## Staphylococcus aureus SAOUHSC_01027 – DUF697 domain-containing protein

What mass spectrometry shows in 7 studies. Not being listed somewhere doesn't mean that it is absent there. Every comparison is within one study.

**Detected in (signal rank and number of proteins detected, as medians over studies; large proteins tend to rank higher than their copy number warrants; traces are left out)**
- cultured cells — rank 600 of 1500 (6 studies, 210 to 900)

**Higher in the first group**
- ciprofloxacin-resistant Staphylococcus aureus (strain NCTC 8325 background); A549 cell infection environment vs TSB medium: 2.1× (n=3)

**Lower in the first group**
- Staphylococcus aureus cultures exposed to acidic DMEM; stp deletion vs wild type: 1.6× (n=4)
- ciprofloxacin-resistant Staphylococcus aureus (strain NCTC 8325 background) vs ciprofloxacin-sensitive Staphylococcus aureus (strain NCTC 8325 background); ciprofloxacin-resistant vs ciprofloxacin-sensitive strain, both in TSB medium: 1.6× (n=3)
- Staphylococcus aureus USA300 JE2 strains grown in Mueller-Hinton broth; monensin-resistant mutant 2 vs susceptible parent strain: 4.8× (n=2)
- Staphylococcus aureus USA300 JE2 strains grown in Mueller-Hinton broth; monensin-resistant mutant 4 vs susceptible parent strain: 6.3× (n=2)

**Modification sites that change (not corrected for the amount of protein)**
- T8 phosphorylation (Q2FZH7): Staphylococcus aureus cultures exposed to acidic DMEM; stp deletion vs wild type: 98× higher (n=4)